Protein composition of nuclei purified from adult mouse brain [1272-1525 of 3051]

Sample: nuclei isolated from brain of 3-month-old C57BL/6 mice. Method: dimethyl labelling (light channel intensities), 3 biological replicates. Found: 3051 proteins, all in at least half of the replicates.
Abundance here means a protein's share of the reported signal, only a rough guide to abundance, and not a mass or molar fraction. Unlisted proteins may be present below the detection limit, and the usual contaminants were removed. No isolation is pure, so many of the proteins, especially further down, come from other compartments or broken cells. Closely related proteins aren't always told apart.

1272. Cadps [Q80TJ1] — 39 ppm, found in 2 of 3
1273. Afg2a [Q3UMC0] — 39 ppm, found in 2 of 3
1274. Hdac3 [O88895] — 39 ppm
1275. Actr8 [Q8R2S9] — 39 ppm
1276. Tmod2 [Q9JKK7] — 39 ppm
1277. Rap1a [P62835] — 39 ppm
1278. Calb1 [P12658] — 39 ppm
1279. S100a13 [P97352] — 39 ppm
1280. Rnf214 [Q8BFU3] — 39 ppm
1281. Anapc1 [P53995] — 39 ppm
1282. Nelfb [Q8C4Y3] — 38 ppm
1283. Msi1 [Q61474] — 38 ppm
1284. Ciz1 [Q3UUV0] — 38 ppm
1285. Ndufb9 [Q9CQJ8] — 38 ppm
1286. Klhl22 [Q99JN2] — 38 ppm, found in 2 of 3
1287. Gabpa [Q00422] — 38 ppm
1288. Dido1 [Q8C9B9] — 38 ppm
1289. Etfb [Q9DCW4] — 38 ppm
1290. Parn [Q8VDG3] — 38 ppm
1291. Vma22 [Q8VE99] — 38 ppm
1292. Aatf [Q9JKX4] — 38 ppm
1293. Psmc3 [O88685] — 38 ppm
1294. Xrcc5 [P27641] — 38 ppm
1295. Abhd16a [Q9Z1Q2] — 38 ppm, found in 2 of 3
1296. Pum2 [Q80U58] — 38 ppm
1297. Hint2 [Q9D0S9] — 38 ppm
1298. Setd1a [E9PYH6] — 37 ppm
1299. Nmral1 [Q8K2T1] — 37 ppm, found in 2 of 3
1300. Ndufb3 [Q9CQZ6] — 37 ppm
1301. Sec31a [Q3UPL0] — 37 ppm, found in 2 of 3
1302. Acot7 [Q91V12] — 37 ppm
1303. Acss3 [Q14DH7] — 37 ppm, found in 2 of 3
1304. Supt4h1b/Supt4h1a [Q9Z199] — 37 ppm, found in 2 of 3
1305. Pcyox1l [Q8C7K6] — 37 ppm
1306. Tcea1 [P10711] — 37 ppm
1307. Cdipt [Q8VDP6] — 37 ppm
1308. Txn [P10639] — 37 ppm, found in 2 of 3
1309. Nacad [Q5SWP3] — 37 ppm
1310. Psmd11 [Q8BG32] — 37 ppm
1311. Med14 [A2ABV5] — 37 ppm
1312. Mbd2 [Q9Z2E1] — 37 ppm
1313. Uqcrq [Q9CQ69] — 37 ppm
1314. Idh2 [P54071] — 37 ppm
1315. Septin6 [Q9R1T4] — 37 ppm, found in 2 of 3
1316. Eif6 [O55135] — 36 ppm
1317. Cdk5rap3 [Q99LM2] — 36 ppm
1318. Ift22 [Q9DAI2] — 36 ppm, found in 2 of 3
1319. Psmb4 [P99026] — 36 ppm
1320. Clock [O08785] — 36 ppm
1321. Dhrs1 [Q99L04] — 36 ppm
1322. Gid8 [Q9D7M1] — 36 ppm
1323. Ipo5 [Q8BKC5] — 36 ppm
1324. Ivd [Q9JHI5] — 36 ppm, found in 2 of 3
1325. Esf1 [Q3V1V3] — 36 ppm, found in 2 of 3
1326. Lsm12 [Q9D0R8] — 36 ppm, found in 2 of 3
1327. Ggt7 [Q99JP7] — 36 ppm
1328. Dcaf1 [Q80TR8] — 36 ppm
1329. Ppil2 [Q9D787] — 35 ppm
1330. Ak5 [Q920P5] — 35 ppm
1331. Arpc2 [Q9CVB6] — 35 ppm, found in 2 of 3
1332. Zeb2 [Q9R0G7] — 35 ppm
1333. Senp3 [Q9EP97] — 35 ppm
1334. Ap2s1 [P62743] — 35 ppm
1335. Nr2c2 [P49117] — 35 ppm
1336. Lonp1 [Q8CGK3] — 35 ppm, found in 2 of 3
1337. Gstm5 [P48774] — 35 ppm
1338. Usp29 [Q9ES63] — 35 ppm
1339. Rufy3 [Q9D394] — 35 ppm
1340. Aip [O08915] — 35 ppm
1341. Ints5 [Q8CHT3] — 35 ppm
1342. Sephs1 [Q8BH69] — 35 ppm
1343. Ndrg4 [Q8BTG7] — 35 ppm
1344. Srp54 [P14576] — 34 ppm
1345. Caap1 [Q8VDY9] — 34 ppm
1346. Mbnl1 [A0A0A6YWB0] — 34 ppm
1347. Aldh6a1 [Q9EQ20] — 34 ppm, found in 2 of 3
1348. Ubr5 [Q80TP3] — 34 ppm
1349. Acot13 [Q9CQR4] — 34 ppm
1350. Mpped1 [Q91ZG2] — 34 ppm
1351. Acadl [P51174] — 34 ppm
1352. Nutf2 [P61971] — 34 ppm, found in 2 of 3
1353. Gigyf2 [Q6Y7W8] — 34 ppm
1354. Rbm7 [Q9CQT2] — 34 ppm
1355. Nckap1 [P28660] — 34 ppm
1356. Epdr1 [Q99M71] — 33 ppm
1357. Pdxk [Q8K183] — 33 ppm
1358. Metap1 [Q8BP48] — 33 ppm
1359. Ppp1cc [P63087] — 33 ppm
1360. Atxn2 [O70305] — 33 ppm
1361. Fscn1 [Q61553] — 33 ppm
1362. Med24 [Q99K74] — 33 ppm
1363. Taf6 [Q62311] — 33 ppm
1364. Mef2c/Mef2a [Q8CFN5] — 33 ppm
1365. Ubp1 [Q811S7] — 33 ppm
1366. Ndufa9 [Q9DC69] — 33 ppm
1367. Smarcal1 [Q8BJL0] — 33 ppm
1368. Lin7a [Q8JZS0] — 33 ppm
1369. Ckap5 [A2AGT5] — 33 ppm, found in 2 of 3
1370. Ak3 [Q9WTP7] — 32 ppm
1371. Sccpdh [Q8R127] — 32 ppm
1372. Ddx20 [Q9JJY4] — 32 ppm
1373. Usf2 [Q64705] — 32 ppm
1374. Trim33 [Q99PP7] — 32 ppm
1375. Ncor1 [E9Q2B2] — 32 ppm
1376. S100a1 [P56565] — 32 ppm
1377. Gemin5 [Q8BX17] — 32 ppm
1378. Mrto4 [Q9D0I8] — 32 ppm
1379. Dnajb4 [Q9D832] — 32 ppm
1380. Nxt2 [Q3UNA4] — 32 ppm
1381. Ctbp2 [P56546] — 32 ppm
1382. Nol9 [Q3TZX8] — 32 ppm, found in 2 of 3
1383. Trmt112 [Q9DCG9] — 32 ppm
1384. Gpsm1 [Q6IR34] — 32 ppm
1385. Os9 [Q8K2C7] — 32 ppm, found in 2 of 3
1386. Cpeb4 [Q7TN98] — 32 ppm
1387. Phgdh [Q61753] — 32 ppm
1388. Chchd3 [Q9CRB9] — 32 ppm
1389. Rbm4b [Q8VE92] — 32 ppm
1390. Pigk [Q9CXY9] — 32 ppm
1391. Surf6 [P70279] — 32 ppm
1392. Nf1 [Q04690] — 31 ppm
1393. Dis3 [Q9CSH3] — 31 ppm
1394. Vat1l [Q80TB8] — 31 ppm
1395. Ahcyl1/Ahcyl2 [Q80SW1] — 31 ppm
1396. Kif2a [P28740] — 31 ppm
1397. Efhd2 [Q9D8Y0] — 31 ppm
1398. Fmr1 [P35922] — 31 ppm
1399. Arl6ip5 [Q8R5J9] — 31 ppm
1400. Ppp3cb [P48453] — 31 ppm
1401. Pcp4 [P63054] — 31 ppm, found in 2 of 3
1402. Atl1 [Q8BH66] — 31 ppm
1403. Dnajb6 [O54946] — 31 ppm
1404. Mtch2 [Q791V5] — 31 ppm
1405. Fth1 [P09528] — 31 ppm
1406. Psma4 [Q9R1P0] — 31 ppm, found in 2 of 3
1407. Trim26 [Q99PN3] — 30 ppm, found in 2 of 3
1408. Rab14 [Q91V41] — 30 ppm
1409. Btf3l4 [Q9CQH7] — 30 ppm, found in 2 of 3
1410. Txndc5 [Q91W90] — 30 ppm
1411. Cyb5b [Q9CQX2] — 30 ppm
1412. Ints2 [Q80UK8] — 30 ppm
1413. Ppwd1 [Q8CEC6] — 30 ppm
1414. Trim3 [Q9R1R2] — 30 ppm
1415. Sdf2l1 [Q9ESP1] — 30 ppm
1416. Mlec [Q6ZQI3] — 30 ppm
1417. Cnot7 [Q60809] — 30 ppm
1418. Nme1 [P15532] — 30 ppm
1419. Ebna1bp2 [Q9D903] — 30 ppm
1420. Pogz [Q8BZH4] — 30 ppm
1421. Bend6 [Q6PFX2] — 30 ppm
1422. Rab10 [P61027] — 30 ppm
1423. Ints12 [Q9D168] — 30 ppm
1424. Pnkp [Q9JLV6] — 30 ppm
1425. Ndufa2 [Q9CQ75] — 30 ppm
1426. Comt [O88587] — 30 ppm
1427. Aldh3a2 [P47740] — 30 ppm
1428. C1qa [P98086] — 30 ppm
1429. Ppa2 [Q91VM9] — 30 ppm
1430. Omg [Q63912] — 30 ppm
1431. Acsbg1 [Q99PU5] — 29 ppm
1432. Glrx3 [Q9CQM9] — 29 ppm
1433. Qars1 [Q8BML9] — 29 ppm
1434. Cux1 [P53564] — 29 ppm
1435. Ints7 [Q7TQK1] — 29 ppm
1436. Scrn1 [Q9CZC8] — 29 ppm, found in 2 of 3
1437. Hsd17b11 [Q9EQ06] — 29 ppm
1438. Kctd1 [Q5M956] — 29 ppm
1439. Pigs [Q6PD26] — 29 ppm
1440. Kras/Hras/Nras [P32883] — 29 ppm, found in 2 of 3
1441. Mcm3ap [Q9WUU9] — 29 ppm
1442. Tcf20 [Q9EPQ8] — 29 ppm
1443. Psma7/Psma8 [Q9Z2U0] — 29 ppm, found in 2 of 3
1444. Brix1 [Q9DCA5] — 29 ppm
1445. Gtf3c2 [Q8BL74] — 29 ppm
1446. Msh2 [P43247] — 29 ppm
1447. Nmt1 [O70310] — 29 ppm
1448. Acly [Q91V92] — 29 ppm
1449. Sphkap [Q6NSW3] — 29 ppm
1450. Senp7 [Q8BUH8] — 29 ppm
1451. Sub1 [P11031] — 29 ppm
1452. Map4 [P27546] — 29 ppm
1453. Spen [Q62504] — 29 ppm
1454. Cnot3 [Q8K0V4] — 29 ppm
1455. Zgpat [Q8VDM1] — 29 ppm, found in 2 of 3
1456. Ctdp1 [Q7TSG2] — 29 ppm
1457. Kif5c [P28738] — 28 ppm
1458. Dclk1 [Q9JLM8] — 28 ppm, found in 2 of 3
1459. Gmeb1 [Q9JL60] — 28 ppm
1460. Acaa2 [Q8BWT1] — 28 ppm
1461. Supt20h [Q7TT00] — 28 ppm
1462. Srp14 [P16254] — 28 ppm
1463. Raver1 [Q9CW46] — 28 ppm
1464. Wapl [Q65Z40] — 28 ppm
1465. H1f10 [Q80ZM5] — 28 ppm
1466. Grb2 [Q60631] — 28 ppm, found in 2 of 3
1467. Bag6 [Q9Z1R2] — 28 ppm
1468. Tmem33 [Q9CR67] — 28 ppm, found in 2 of 3
1469. Stmn1 [P54227] — 28 ppm, found in 2 of 3
1470. Slc25a11 [Q9CR62] — 28 ppm
1471. Prr12 [E9PYL2] — 28 ppm
1472. Ncs1 [Q8BNY6] — 28 ppm
1473. Bcap31 [Q61335] — 28 ppm, found in 2 of 3
1474. Qdpr [Q8BVI4] — 28 ppm
1475. Mcrip1 [Q3UGS4] — 28 ppm
1476. Rbm15b [Q6PHZ5] — 27 ppm
1477. Apoe [P08226] — 27 ppm
1478. Rad23b [P54728] — 27 ppm
1479. Hadhb [Q99JY0] — 27 ppm
1480. Eef1e1 [Q9D1M4] — 27 ppm
1481. Dpysl5 [Q9EQF6] — 27 ppm
1482. Rad50 [P70388] — 27 ppm
1483. Dcaf5 [Q80T85] — 27 ppm, found in 2 of 3
1484. Rac1/Rac2 [P63001] — 27 ppm
1485. Tf [Q921I1] — 27 ppm
1486. Purg [Q8R4E6] — 27 ppm
1487. Aak1 [Q3UHJ0] — 27 ppm
1488. Add2 [Q9QYB8] — 27 ppm
1489. Nkrf [Q8BY02] — 27 ppm
1490. Ephx1 [Q9D379] — 27 ppm, found in 2 of 3
1491. Tmem201 [A2A8U2] — 27 ppm
1492. Eif1 [P48024] — 27 ppm
1493. Pip4k2a [O70172] — 27 ppm
1494. Pafah1b1 [P63005] — 27 ppm
1495. Atad3a [Q925I1] — 27 ppm
1496. Zcchc17 [Q9ESX4] — 27 ppm
1497. Ppt1 [O88531] — 27 ppm
1498. Sobp [Q0P5V2] — 27 ppm
1499. Cpne6 [Q9Z140] — 27 ppm
1500. Psmc5 [P62196] — 27 ppm
1501. Gtf3c3 [Q3TMP1] — 27 ppm
1502. Rer1 [Q9CQU3] — 27 ppm, found in 2 of 3
1503. Pou3f3/Pou3f4 [P31361] — 27 ppm
1504. Hexim1 [Q8R409] — 26 ppm, found in 2 of 3
1505. Crocc [Q8CJ40] — 26 ppm, found in 2 of 3
1506. Hdgf [P51859] — 26 ppm
1507. Ndufa5 [Q9CPP6] — 26 ppm, found in 2 of 3
1508. Rnf40 [Q3U319] — 26 ppm
1509. Camk2g [A0A286YCB8] — 26 ppm
1510. Cdk12 [Q14AX6] — 26 ppm, found in 2 of 3
1511. Taf4 [A0A2I3BPN6] — 26 ppm
1512. Actr5 [Q80US4] — 26 ppm
1513. Sfxn3 [Q91V61] — 26 ppm
1514. Med1 [Q925J9] — 26 ppm
1515. Dstn [Q9R0P5] — 26 ppm
1516. Pck2 [Q8BH04] — 26 ppm, found in 2 of 3
1517. Klc2 [O88448] — 26 ppm
1518. Bphl [Q8R164] — 26 ppm
1519. Ogfod1 [Q3U0K8] — 26 ppm
1520. Actr2 [P61161] — 26 ppm
1521. Oat [P29758] — 26 ppm
1522. Ndufb11 [O09111] — 25 ppm
1523. Ercc2 [O08811] — 25 ppm
1524. Myh9 [Q8VDD5] — 25 ppm
1525. Polr2f [P61219] — 25 ppm